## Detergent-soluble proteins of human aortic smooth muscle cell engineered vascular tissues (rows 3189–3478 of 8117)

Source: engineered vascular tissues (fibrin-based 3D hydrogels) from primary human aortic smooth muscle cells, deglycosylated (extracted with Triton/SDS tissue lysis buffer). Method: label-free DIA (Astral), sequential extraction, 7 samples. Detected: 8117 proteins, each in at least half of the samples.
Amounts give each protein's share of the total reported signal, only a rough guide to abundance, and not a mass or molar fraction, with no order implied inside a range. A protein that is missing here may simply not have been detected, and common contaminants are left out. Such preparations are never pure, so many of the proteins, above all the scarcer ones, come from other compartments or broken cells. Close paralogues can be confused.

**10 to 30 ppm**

| Gene name | Description |
| --- | --- |
| A0ABB0MV19 | Small ribosomal subunit protein bS6m |
| AAAS | Aladin |
| ABCB7 | Iron-sulfur clusters transporter ABCB7, mitochondrial |
| ACAD8 | Isobutyryl-CoA dehydrogenase, mitochondrial |
| ACSF3 | Malonate--CoA ligase ACSF3, mitochondrial |
| ACSS2 | Acetyl-coenzyme A synthetase, cytoplasmic |
| ADA | Adenosine deaminase |
| AFAP1 | Actin filament-associated protein 1 |
| AGO1 | Protein argonaute-1 |
| AGTRAP | Type-1 angiotensin II receptor-associated protein |
| AIRIM | AFG2-interacting ribosome maturation factor |
| AKT1S1 | Proline-rich AKT1 substrate 1 |
| AKT2 | RAC-beta serine/threonine-protein kinase |
| ALG1 | Chitobiosyldiphosphodolichol beta-mannosyltransferase |
| ANGPTL2 | Angiopoietin-related protein 2 |
| ANXA10 | Annexin A10 |
| AP3M2 | AP-3 complex subunit mu-2 |
| APIP | Methylthioribulose-1-phosphate dehydratase |
| ARFGEF1 | Brefeldin A-inhibited guanine nucleotide-exchange protein 1 |
| ARG1 | Arginase-1 |
| ARHGEF7 | Rho guanine nucleotide exchange factor 7 |
| ARID4A | AT-rich interactive domain-containing protein 4A |
| ARL6IP4 | ADP-ribosylation factor-like protein 6-interacting protein 4 |
| ASAP2 | Arf-GAP with SH3 domain, ANK repeat and PH domain-containing protein 2 |
| ATG12 | Ubiquitin-like protein ATG12 |
| ATG3 | Ubiquitin-like-conjugating enzyme ATG3 |
| ATP11C | Phospholipid-transporting ATPase IG |
| ATXN2 | Ataxin-2 |
| AUH | Methylglutaconyl-CoA hydratase, mitochondrial |
| AVEN | Cell death regulator Aven |
| B4GALT7 | Beta-1,4-galactosyltransferase 7 |
| BABAM2 | BRISC and BRCA1-A complex member 2 |
| BCCIP | BRCA2 and CDKN1A-interacting protein |
| BET1L | BET1-like protein |
| BLTP3A | Bridge-like lipid transfer protein family member 3A |
| BMP1 | Bone morphogenetic protein 1 |
| BOLA3 | BolA-like protein 3 |
| BOP1 | Ribosome biogenesis protein BOP1 |
| BORCS5 | BLOC-1-related complex subunit 5 |
| C11orf98 | Uncharacterized protein C11orf98 |
| C6orf120 | UPF0669 protein C6orf120 |
| CAB39L | Calcium-binding protein 39-like |
| CANT1 | Soluble calcium-activated nucleotidase 1 |
| CAPN5 | Calpain-5 |
| CC2D1B | Coiled-coil and C2 domain-containing protein 1B |
| CCDC90B | Coiled-coil domain-containing protein 90B, mitochondrial |
| CD2BP2 | CD2 antigen cytoplasmic tail-binding protein 2 |
| CEBPB | CCAAT/enhancer-binding protein beta |
| CHORDC1 | Cysteine and histidine-rich domain-containing protein 1 |
| CHPF | Chondroitin sulfate synthase 2 |
| CHSY1 | Chondroitin sulfate synthase 1 |
| CIAO2B | Cytosolic iron-sulfur assembly component 2B |
| CKB | Creatine kinase B-type |
| CLPB | Mitochondrial disaggregase |
| CNN1 | Calponin-1 |
| CNOT3 | CCR4-NOT transcription complex subunit 3 |
| COG4 | Conserved oligomeric Golgi complex subunit 4 |
| COMMD6 | COMM domain-containing protein 6 |
| CPN2 | Carboxypeptidase N subunit 2 |
| CPSF1 | Cleavage and polyadenylation specificity factor subunit 1 |
| CPXM2 | Inactive carboxypeptidase-like protein X2 |
| CREB1 | Cyclic AMP-responsive element-binding protein 1 |
| CTTNBP2NL | CTTNBP2 N-terminal-like protein |
| CUL1 | Cullin-1 |
| CUL4A | Cullin-4A |
| CXCL6 | C-X-C motif chemokine 6 |
| CYP20A1 | Cytochrome P450 20A1 |
| CYTH2 | Cytohesin-2 |
| DARS2 | Aspartate--tRNA ligase, mitochondrial |
| DCTN5 | Dynactin subunit 5 |
| DCUN1D1 | DCN1-like protein 1 |
| DDX19B | ATP-dependent RNA helicase DDX19B |
| DECR2 | Peroxisomal 2,4-dienoyl-CoA reductase [(3E)-enoyl-CoA-producing] |
| DENND10 | DENN domain-containing protein 10 |
| DENND4C | DENN domain-containing protein 4C |
| DFFA | DNA fragmentation factor subunit alpha |
| DHX29 | ATP-dependent RNA helicase DHX29 |
| DHX30 | ATP-dependent RNA helicase DHX30 |
| DNPH1 | 5-hydroxymethyl-dUMP N-hydrolase |
| DOK1 | Docking protein 1 |
| DST | Dystonin |
| EIF2D | Eukaryotic translation initiation factor 2D |
| EIF4E2 | Eukaryotic translation initiation factor 4E type 2 |
| EOGT | EGF domain-specific O-linked N-acetylglucosamine transferase |
| EPB41L1 | Band 4.1-like protein 1 |
| EPHB2 | Ephrin type-B receptor 2 |
| FAM91A1 | Protein FAM91A1 |
| FBXL18 | F-box/LRR-repeat protein 18 |
| FDFT1 | Squalene synthase |
| FHOD1 | FH1/FH2 domain-containing protein 1 |
| FKBP5 | Peptidyl-prolyl cis-trans isomerase FKBP5 |
| FMNL3 | Formin-like protein 3 |
| FOCAD | Focadhesin |
| FOXK1 | Forkhead box protein K1 |
| GALK2 | N-acetylgalactosamine kinase |
| GDE1 | Glycerophosphodiester phosphodiesterase 1 |
| GGA1 | ADP-ribosylation factor-binding protein GGA1 |
| GMPR | GMP reductase 1 |
| GORASP1 | Golgi reassembly-stacking protein 1 |
| GOSR2 | Golgi SNAP receptor complex member 2 |
| GPKOW | G-patch domain and KOW motifs-containing protein |
| GPM6B | Neuronal membrane glycoprotein M6-b |
| GRB2 | Growth factor receptor-bound protein 2 |
| GRIPAP1 | GRIP1-associated protein 1 |
| GSPT2 | Eukaryotic peptide chain release factor GTP-binding subunit ERF3B |
| GTPBP1 | GTP-binding protein 1 |
| HDHD2 | Haloacid dehalogenase-like hydrolase domain-containing protein 2 |
| HDHD5 | Haloacid dehalogenase-like hydrolase domain-containing 5 |
| HINT3 | Adenosine 5'-monophosphoramidase HINT3 |
| HMBS | Porphobilinogen deaminase |
| HSPA14 | Heat shock 70 kDa protein 14 |
| HSPBP1 | Hsp70-binding protein 1 |
| HYCC1 | Hyccin |
| IBA57 | Iron-sulfur cluster assembly factor IBA57, mitochondrial |
| IDS | Iduronate 2-sulfatase |
| IFIT5 | Interferon-induced protein with tetratricopeptide repeats 5 |
| IGBP1 | Immunoglobulin-binding protein 1 |
| IL13RA2 | Interleukin-13 receptor subunit alpha-2 |
| IMPDH1 | Inosine-5'-monophosphate dehydrogenase 1 |
| INPPL1 | Phosphatidylinositol 3,4,5-trisphosphate 5-phosphatase 2 |
| ITGA7 | Integrin alpha-7 |
| KIF13B | Kinesin-like protein KIF13B |
| KIF1B | Kinesin-like protein KIF1B |
| KIRREL1 | Kin of IRRE-like protein 1 |
| KRAS | GTPase KRas |
| KRT19 | Keratin, type I cytoskeletal 19 |
| LAMA2 | Laminin subunit alpha-2 |
| LARP7 | La-related protein 7 |
| LAS1L | Ribosomal biogenesis protein LAS1L |
| LDAH | Lipid droplet-associated hydrolase |
| LHPP | Phospholysine phosphohistidine inorganic pyrophosphate phosphatase |
| LOX | Protein-lysine 6-oxidase |
| LPGAT1 | Acyl-CoA:lysophosphatidylglycerol acyltransferase 1 |
| LPIN1 | Phosphatidate phosphatase LPIN1 |
| LRCH1 | Leucine-rich repeat and calponin homology domain-containing protein 1 |
| MACROD1 | ADP-ribose glycohydrolase MACROD1 |
| MAN1B1 | Endoplasmic reticulum mannosyl-oligosaccharide 1,2-alpha-mannosidase |
| MAOA | Amine oxidase [flavin-containing] A |
| MAP2K1 | Dual specificity mitogen-activated protein kinase kinase 1 |
| MAP4K5 | Mitogen-activated protein kinase kinase kinase kinase 5 |
| MCOLN1 | Mucolipin-1 |
| MECR | Enoyl-[acyl-carrier-protein] reductase, mitochondrial |
| MEDAG | Mesenteric estrogen-dependent adipogenesis protein |
| MFN1 | Mitofusin-1 |
| MMS19 | MMS19 nucleotide excision repair protein homolog |
| MON2 | Protein MON2 homolog |
| MRPL16 | Large ribosomal subunit protein uL16m |
| MRPL23 | Large ribosomal subunit protein uL23m |
| MRPL49 | Large ribosomal subunit protein mL49 |
| MRPS5 | Small ribosomal subunit protein uS5m |
| MRRF | Ribosome-recycling factor, mitochondrial |
| MSI2 | RNA-binding protein Musashi homolog 2 |
| MT-ND5 | NADH-ubiquinone oxidoreductase chain 5 |
| MTA2 | Metastasis-associated protein MTA2 |
| MTARC2 | Mitochondrial amidoxime reducing component 2 |
| MTOR | Serine/threonine-protein kinase mTOR |
| MYCBP | c-Myc-binding protein |
| MYD88 | Myeloid differentiation primary response protein MyD88 |
| NACC1 | Nucleus accumbens-associated protein 1 |
| NAPRT | Nicotinate phosphoribosyltransferase |
| NBL1 | Neuroblastoma suppressor of tumorigenicity 1 |
| NDUFA3 | NADH dehydrogenase [ubiquinone] 1 alpha subcomplex subunit 3 |
| NHERF2 | Na(+)/H(+) exchange regulatory cofactor NHE-RF2 |
| NPR3 | Atrial natriuretic peptide receptor 3 |
| NT5DC1 | 5'-nucleotidase domain-containing protein 1 |
| NUDT3 | Diphosphoinositol polyphosphate phosphohydrolase 1 |
| NUDT9 | ADP-ribose pyrophosphatase, mitochondrial |
| NUMA1 | Nuclear mitotic apparatus protein 1 |
| NUP160 | Nuclear pore complex protein Nup160 |
| OAS3 | 2'-5'-oligoadenylate synthase 3 |
| OGT | UDP-N-acetylglucosamine--peptide N-acetylglucosaminyltransferase 110 kDa subunit |
| OSBPL11 | Oxysterol-binding protein-related protein 11 |
| OSBPL3 | Oxysterol-binding protein-related protein 3 |
| OTUD6B | Deubiquitinase OTUD6B |
| PAAF1 | Proteasomal ATPase-associated factor 1 |
| PACSIN3 | Protein kinase C and casein kinase substrate in neurons protein 3 |
| PANK4 | 4'-phosphopantetheine phosphatase |
| PIGG | GPI ethanolamine phosphate transferase 2, catalytic subunit |
| PLEKHM2 | Pleckstrin homology domain-containing family M member 2 |
| PLTP | Phospholipid transfer protein |
| PMM1 | Phosphomannomutase 1 |
| POLR2C | DNA-directed RNA polymerase II subunit RPB3 |
| PPP1R12C | Protein phosphatase 1 regulatory subunit 12C |
| PPP1R21 | Protein phosphatase 1 regulatory subunit 21 |
| PPP1R9B | Neurabin-2 |
| PPP4R2 | Serine/threonine-protein phosphatase 4 regulatory subunit 2 |
| PPWD1 | Peptidylprolyl isomerase domain and WD repeat-containing protein 1 |
| PRKCD | Protein kinase C delta type |
| PRPF3 | U4/U6 small nuclear ribonucleoprotein Prp3 |
| PRTFDC1 | Phosphoribosyltransferase domain-containing protein 1 |
| PRXL2A | Peroxiredoxin-like 2A |
| PSD3 | PH and SEC7 domain-containing protein 3 |
| PSMG3 | Proteasome assembly chaperone 3 |
| PTMA | Prothymosin alpha |
| PTP4A1 | Protein tyrosine phosphatase type IVA 1 |
| Q6ZSR9 | Uncharacterized protein FLJ45252 |
| RABGEF1 | Rab5 GDP/GTP exchange factor |
| RAC2 | Ras-related C3 botulinum toxin substrate 2 |
| RAF1 | RAF proto-oncogene serine/threonine-protein kinase |
| RBM4 | RNA-binding protein 4 |
| RBX1 | E3 ubiquitin-protein ligase RBX1 |
| RETREG3 | Reticulophagy regulator 3 |
| RGS10 | Regulator of G-protein signaling 10 |
| RIGI | Antiviral innate immune response receptor RIG-I |
| RIMOC1 | RAB7A-interacting MON1-CCZ1 complex subunit 1 |
| RNF214 | RING finger protein 214 |
| ROBO1 | Roundabout homolog 1 |
| RRAS2 | Ras-related protein R-Ras2 |
| RRP1 | Ribosomal RNA processing protein 1 homolog A |
| RTL8A | Retrotransposon Gag-like protein 8A |
| SAMD9 | Sterile alpha motif domain-containing protein 9 |
| SARS2 | Serine--tRNA ligase, mitochondrial |
| SCFD2 | Sec1 family domain-containing protein 2 |
| SCYL2 | SCY1-like protein 2 |
| SDE2 | Splicing regulator SDE2 |
| SEC23B | Protein transport protein Sec23B |
| SEPTIN6 | Septin-6 |
| SERINC1 | Serine incorporator 1 |
| SH2D4A | SH2 domain-containing protein 4A |
| SH3D19 | SH3 domain-containing protein 19 |
| SHOC2 | Leucine-rich repeat protein SHOC-2 |
| SHROOM4 | Protein Shroom4 |
| SIL1 | Nucleotide exchange factor SIL1 |
| SLAIN2 | SLAIN motif-containing protein 2 |
| SLC20A2 | Sodium-dependent phosphate transporter 2 |
| SLC2A10 | Solute carrier family 2, facilitated glucose transporter member 10 |
| SLC2A6 | Solute carrier family 2, facilitated glucose transporter member 6 |
| SLC7A5 | Large neutral amino acids transporter small subunit 1 |
| SMARCC2 | SWI/SNF complex subunit SMARCC2 |
| SMARCE1 | SWI/SNF-related matrix-associated actin-dependent regulator of chromatin subfamily E member 1 |
| SMC1A | Structural maintenance of chromosomes protein 1A |
| SMDT1 | Essential MCU regulator, mitochondrial |
| SMPD4 | Sphingomyelin phosphodiesterase 4 |
| SMPDL3A | Cyclic GMP-AMP phosphodiesterase SMPDL3A |
| SNX27 | Sorting nexin-27 |
| SPATA20 | Spermatogenesis-associated protein 20 |
| SRSF4 | Serine/arginine-rich splicing factor 4 |
| SRSF5 | Serine/arginine-rich splicing factor 5 |
| SSH3 | Protein phosphatase Slingshot homolog 3 |
| STAT5B | Signal transducer and activator of transcription 5B |
| STC2 | Stanniocalcin-2 |
| STIM1 | Stromal interaction molecule 1 |
| STX10 | Syntaxin-10 |
| SULF1 | Extracellular sulfatase Sulf-1 |
| SYMPK | Symplekin |
| SYNGR1 | Synaptogyrin-1 |
| TATDN1 | Deoxyribonuclease TATDN1 |
| TFPI | Tissue factor pathway inhibitor |
| TGFB1 | Transforming growth factor beta-1 proprotein |
| THOC6 | THO complex subunit 6 |
| TMEM237 | Transmembrane protein 237 |
| TMEM63A | Mechanosensitive cation channel TMEM63A |
| TMLHE | Trimethyllysine dioxygenase, mitochondrial |
| TNFAIP2 | Tumor necrosis factor alpha-induced protein 2 |
| TNFAIP6 | Tumor necrosis factor-inducible gene 6 protein |
| TNFAIP8L3 | Tumor necrosis factor alpha-induced protein 8-like protein 3 |
| TNFRSF11B | Tumor necrosis factor receptor superfamily member 11B |
| TNPO2 | Transportin-2 |
| TPRG1L | Tumor protein p63-regulated gene 1-like protein |
| TRAM1 | Translocating chain-associated membrane protein 1 |
| TRIM4 | E3 ubiquitin-protein ligase TRIM4 |
| TRIP4 | Activating signal cointegrator 1 |
| TRPV2 | Transient receptor potential cation channel subfamily V member 2 |
| TSPAN4 | Tetraspanin-4 |
| TSPAN9 | Tetraspanin-9 |
| TSR2 | Pre-rRNA-processing protein TSR2 homolog |
| TSSC4 | U5 small nuclear ribonucleoprotein TSSC4 |
| TTC3 | E3 ubiquitin-protein ligase TTC3 |
| TTC38 | Tetratricopeptide repeat protein 38 |
| TUBGCP4 | Gamma-tubulin complex component 4 |
| UBAC2 | Ubiquitin-associated domain-containing protein 2 |
| UBE2G2 | Ubiquitin-conjugating enzyme E2 G2 |
| UBE4B | Ubiquitin conjugation factor E4 B |
| UQCR10 | Cytochrome b-c1 complex subunit 9 |
| USP47 | Ubiquitin carboxyl-terminal hydrolase 47 |
| VMA21 | Vacuolar ATPase assembly integral membrane protein VMA21 |
| VPS26B | Vacuolar protein sorting-associated protein 26B |
| VPS41 | Vacuolar protein sorting-associated protein 41 homolog |
| VPS52 | Vacuolar protein sorting-associated protein 52 homolog |
| VPS53 | Vacuolar protein sorting-associated protein 53 homolog |
| VWA8 | von Willebrand factor A domain-containing protein 8 |
| WDR5 | WD repeat-containing protein 5 |
| WDR82 | WD repeat-containing protein 82 |
| XRCC1 | DNA repair protein XRCC1 |
| XRN1 | 5'-3' exoribonuclease 1 |
| YIPF4 | Protein YIPF4 |
| ZC3H15 | Zinc finger CCCH domain-containing protein 15 |
| ZC3H4 | Zinc finger CCCH domain-containing protein 4 |
| ZFYVE16 | Zinc finger FYVE domain-containing protein 16 |
| ZNF148 | Zinc finger protein 148 |